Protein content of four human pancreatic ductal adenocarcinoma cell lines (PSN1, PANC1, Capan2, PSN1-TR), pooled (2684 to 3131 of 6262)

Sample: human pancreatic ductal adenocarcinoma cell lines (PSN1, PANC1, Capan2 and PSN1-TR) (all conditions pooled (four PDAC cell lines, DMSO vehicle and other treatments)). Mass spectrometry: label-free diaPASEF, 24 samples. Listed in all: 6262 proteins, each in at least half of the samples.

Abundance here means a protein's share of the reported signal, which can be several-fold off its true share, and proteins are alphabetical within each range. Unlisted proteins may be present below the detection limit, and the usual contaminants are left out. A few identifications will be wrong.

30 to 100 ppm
gene,accession
AAK1,Q2M2I8
AARS2,Q5JTZ9
ABHD10,Q9NUJ1
ABHD17B,Q5VST6
ABI2,Q9NYB9
ABRACL,Q9P1F3
ADCY7,P51828
AFG2A,Q8NB90
AGL,P35573
AGRN,O00468
AKAP1,Q92667
AKAP13,Q12802
AKR7A2,O43488
AKT1,P31749
ALDH2,P05091
ALDH3A1,P30838
ALKBH5,Q6P6C2
ANKFY1,Q9P2R3
ANKLE2,Q86XL3
ANO6,Q4KMQ2
AP3M1,Q9Y2T2
APLP2,Q06481
ARFGAP2,Q8N6H7
ARHGAP17,Q68EM7
ARHGAP4,P98171
ARHGAP5,Q13017
ARHGEF2,Q92974
ARHGEF7,Q14155
ARID1B,Q8NFD5
ARID2,Q68CP9
ARMC9,Q7Z3E5
ARMH3,Q5T2E6
ARMT1,Q9H993
ARSA,P15289
ASB9,Q96DX5
ATG4B,Q9Y4P1
ATG5,Q9H1Y0
ATG7,O95352
ATP2C1,P98194
ATP6AP2,O75787
ATP6V0A2,Q9Y487
ATP6V1F,Q16864
ATXN10,Q9UBB4
ATXN2,Q99700
AURKA,O14965
AVL9,Q8NBF6
BAZ1A,Q9NRL2
BCAP29,Q9UHQ4
BCAR3,O75815
BCAT2,O15382
BCKDHA,P12694
BCKDK,O14874
BIRC6,Q9NR09
BOLA3,Q53S33
BROX,Q5VW32
C2orf49,Q9BVC5
CAAP1,Q9H8G2
CARM1,Q86X55
CASP8,Q14790
CAVIN3,Q969G5
CBX1,P83916
CCDC12,Q8WUD4
CCDC25,Q86WR0
CCDC88A,Q3V6T2
CCNB1,P14635
CCNY,Q8ND76
CD151,P48509
CDC73,Q6P1J9
CDK2,P24941
CETN2,P41208
CFDP1,Q9UEE9
CHAF1A,Q13111
CHD1,O14646
CHD7,Q9P2D1
CHUK,O15111
CIRBP,Q14011
CISD2,Q8N5K1
CKMT1A,P12532
CKS2,P33552
CLPP,Q16740
CMAS,Q8NFW8
CNOT2,Q9NZN8
CNOT4,O95628
COA3,Q9Y2R0
COG5,Q9UP83
COL18A1,P39060
COQ8B,Q96D53
COX20,Q5RI15
CRBN,Q96SW2
CRNKL1,Q9BZJ0
CSNK1G1,Q9HCP0
CSTF2,P33240
CSTF3,Q12996
CTDP1,Q9Y5B0
CWC15,Q9P013
CWC27,Q6UX04
CXXC1,Q9P0U4
DCAF7,P61962
DCK,P27707
DCUN1D5,Q9BTE7
DDA1,Q9BW61
DDX20,Q9UHI6
DDX24,Q9GZR7
DDX56,Q9NY93
DERA,Q9Y315
DERL1,Q9BUN8
DERPC,P0CG12
DHCR7,Q9UBM7
DHX37,Q8IY37
DHX40,Q8IX18
DIS3,Q9Y2L1
DLG1,Q12959
DMAP1,Q9NPF5
DNAJC3,Q13217
DNAJC9,Q8WXX5
DOP1B,Q9Y3R5
DPF2,Q92785
ECI1,P42126
EDC3,Q96F86
EGLN1,Q9GZT9
EHBP1,Q8NDI1
ELMO2,Q96JJ3
ENOSF1,Q7L5Y1
ENPP1,P22413
EP300,Q09472
ERAP1,Q9NZ08
ERC1,Q8IUD2
ERGIC1,Q969X5
ERMP1,Q7Z2K6
ERP29,P30040
EXOC3,O60645
EXOC5,O00471
EXOSC6,Q5RKV6
EXPH5,Q8NEV8
FADS1,O60427
FAM107B,Q9H098
FAM136A,Q96C01
FAM227B,Q96M60
FBP1,P09467
FBXO22,Q8NEZ5
FBXO7,Q9Y3I1
FDX2,Q6P4F2
FERMT2,Q96AC1
FIS1,Q9Y3D6
FLVCR1,Q9Y5Y0
FNBP1,Q96RU3
FTH1,P02794
FTO,Q9C0B1
FUT8,Q9BYC5
FXR2,P51116
FYCO1,Q9BQS8
GATAD2B,Q8WXI9
GBP2,P32456
GCC1,Q96CN9
GEMIN6,Q8WXD5
GET4,Q7L5D6
GFM2,Q969S9
GJA1,P17302
GLB1,P16278
GNG2,P59768
GNL3L,Q9NVN8
GPAT3,Q53EU6
GTF2H3,Q13889
GTF2H4,Q92759
GTF3C5,Q9Y5Q8
GTPBP1,O00178
GYG1,P46976
HADH,Q16836
HAT1,O14929
HDAC2,Q92769
HDAC6,Q9UBN7
HDDC2,Q7Z4H3
HELZ2,Q9BYK8
HERC4,Q5GLZ8
HIBADH,P31937
HMGCL,P35914
HPF1,Q9NWY4
HTATSF1,O43719
IAH1,Q2TAA2
IDI1,Q13907
IFT27,Q9BW83
IFT80,Q9P2H3
IK,Q13123
IMPA1,P29218
IPO8,O15397
IRS1,P35568
ISCU,Q9H1K1
ISOC1,Q96CN7
ISY1,Q9ULR0
ITFG1,Q8TB96
ITGAV,P06756
ITPRIP,Q8IWB1
IVD,P26440
JAGN1,Q8N5M9
JAK1,P23458
JUP,P14923
KANK2,Q63ZY3
KIF11,P52732
KIF16B,Q96L93
KTI12,Q96EK9
L3HYPDH,Q96EM0
LAMA5,O15230
LIN7C,Q9NUP9
LMO7,Q8WWI1
LRCH3,Q96II8
LRRC20,Q8TCA0
LSM12,Q3MHD2
MAD1L1,Q9Y6D9
MAPK14,Q16539
MAPKAPK3,Q16644
MECR,Q9BV79
MED14,O60244
MED23,Q9ULK4
MEPCE,Q7L2J0
MFF,Q9GZY8
MICAL2,O94851
MINPP1,Q9UNW1
MKI67,P46013
MORF4L1,Q9UBU8
MORF4L2,Q15014
MPC2,O95563
MPHOSPH6,Q99547
MPP7,Q5T2T1
MPRIP,Q6WCQ1
MPST,P25325
MRPL14,Q6P1L8
MRPL20,Q9BYC9
MRPL30,Q8TCC3
MRPL32,Q9BYC8
MRPL38,Q96DV4
MRPL39,Q9NYK5
MRPL45,Q9BRJ2
MRPL46,Q9H2W6
MRPL55,Q7Z7F7
MRPS28,Q9Y2Q9
MRPS33,Q9Y291
MSH6,P52701
MTA3,Q9BTC8
MTMR1,Q13613
MTX2,O75431
NADK2,Q4G0N4
NBN,O60934
NCBP3,Q53F19
NCK1,P16333
NDUFA4,O00483
NDUFA7,O95182
NDUFC2,O95298
NDUFS8,O00217
NELFB,Q8WX92
NF1,P21359
NFXL1,Q6ZNB6
NIP7,Q9Y221
NME4,O00746
NMES1,Q9C002
NMI,Q13287
NOB1,Q9ULX3
NOP9,Q86U38
NQO2,P16083
NR3C1,P04150
NSUN5,Q96P11
NUDT11,Q96G61
NUDT15,Q9NV35
NUFIP2,Q7Z417
NUMB,P49757
NUP37,Q8NFH4
NUP50,Q9UKX7
OAS3,Q9Y6K5
OCLN,Q16625
ORC5,O43913
OTUD6B,Q8N6M0
PAF1,Q8N7H5
PAIP1,Q9H074
PANX1,Q96RD7
PCID2,Q5JVF3
PCK2,Q16822
PDPR,Q8NCN5
PET100,P0DJ07
PEX16,Q9Y5Y5
PEX5,P50542
PFDN4,Q9NQP4
PFKFB2,O60825
PHF3,Q92576
PI4KB,Q9UBF8
PIGT,Q969N2
PLCG1,P19174
PLEKHA5,Q9HAU0
PLK1,P53350
POFUT2,Q9Y2G5
POGLUT1,Q8NBL1
POGLUT3,Q7Z4H8
POLA1,P09884
POLDIP3,Q9BY77
POLE3,Q9NRF9
POLR1F,Q3B726
POLR3A,O14802
POLR3F,Q9H1D9
POTEF,A5A3E0
PPIE,Q9UNP9
PPIF,P30405
PPIL3,Q9H2H8
PPM1B,O75688
PPP1R9B,Q96SB3
PPP4R2,Q9NY27
PPP4R3A,Q6IN85
PRCC,Q92733
PREPL,Q4J6C6
PRKAA1,Q13131
PRKD2,Q9BZL6
PRNP,P04156
PRPF38A,Q8NAV1
PSMA4,P25789
PSMB9,P28065
PSME4,Q14997
PTBP3,O95758
PTGR2,Q8N8N7
PTTG1IP,P53801
PUM3,Q15397
PWP1,Q13610
PYM1,Q9BRP8
QNG1,Q5T6V5
QTRT2,Q9H974
RAB5A,P20339
RABEP1,Q15276
RAD18,Q9NS91
RAD21,O60216
RAF1,P04049
RALA,P11233
RALB,P11234
RALGAPB,Q86X10
RARS2,Q5T160
RBM15B,Q8NDT2
RBM19,Q9Y4C8
RBM28,Q9NW13
RBPJ,Q06330
RCC1L,Q96I51
RDH13,Q8NBN7
REPS1,Q96D71
RER1,O15258
RFC2,P35250
RFT1,Q96AA3
RHBDF2,Q6PJF5
RIOX2,Q8IUF8
RIPK1,Q13546
RNF40,O75150
RNGTT,O60942
ROCK1,Q13464
RPL35,P42766
RPS6KA4,O75676
RPUSD2,Q8IZ73
RSU1,Q15404
RUBCNL,Q9H714
RUNX1,Q01196
SCAF11,Q99590
SCEL,O95171
SCLY,Q96I15
SCPEP1,Q9HB40
SCYL2,Q6P3W7
SDCBP,O00560
SDHAF2,Q9NX18
SEC11A,P67812
SEC11C,Q9BY50
SEH1L,Q96EE3
SENP3,Q9H4L4
SF3B4,Q15427
SFXN3,Q9BWM7
SH3GLB1,Q9Y371
SIL1,Q9H173
SIN3A,Q96ST3
SKIC3,Q6PGP7
SLC12A2,P55011
SLC12A7,Q9Y666
SLC1A5,Q15758
SLC25A13,Q9UJS0
SLC30A9,Q6PML9
SMARCA4,P51532
SMARCB1,Q12824
SNIP1,Q8TAD8
SNX7,Q9UNH6
SNX8,Q9Y5X2
SOD2,P04179
SSR3,Q9UNL2
STAM,Q92783
STAM2,O75886
STAT5B,P51692
STAU2,Q9NUL3
STEAP3,Q658P3
STK38,Q15208
STX8,Q9UNK0
SUGP2,Q8IX01
SUMO3,P55854
SUPV3L1,Q8IYB8
SVIL,O95425
SZT2,Q5T011
TAF4,O00268
TAOK3,Q9H2K8
TBPL1,P62380
TCEAL4,Q96EI5
TCIRG1,Q13488
THOC1,Q96FV9
THUMPD1,Q9NXG2
TKFC,Q3LXA3
TLK2,Q86UE8
TMC5,Q6UXY8
TMEM214,Q6NUQ4
TMEM87A,Q8NBN3
TOLLIP,Q9H0E2
TP53RK,Q96S44
TPBG,Q13641
TPRKB,Q9Y3C4
TRAPPC10,P48553
TRAPPC11,Q7Z392
TRAPPC3,O43617
TRIM21,P19474
TRIM29,Q14134
TRIOBP,Q9H2D6
TRIP10,Q15642
TRNT1,Q96Q11
TSC1,Q92574
TTC19,Q6DKK2
TTC21B,Q7Z4L5
TXLNG,Q9NUQ3
TXNL1,O43396
UACA,Q9BZF9
UBE2G1,P62253
UBE3A,Q05086
UBQLN4,Q9NRR5
UBR1,Q8IWV7
UBR5,O95071
USP13,Q92995
USP26,Q9BXU7
USP4,Q13107
VMA12,Q8N511
VPS28,Q9UK41
VPS33B,Q9H267
WASHC5,Q12768
WBP2,Q969T9
WDR6,Q9NNW5
WDR74,Q6RFH5
WDTC1,Q8N5D0
XIAP,P98170
XRN1,Q8IZH2
YME1L1,Q96TA2
YTHDC2,Q9H6S0
ZC3H4,Q9UPT8
ZCCHC9,Q8N567
ZNF462,Q96JM2
ZNF598,Q86UK7
ZNF687,Q8N1G0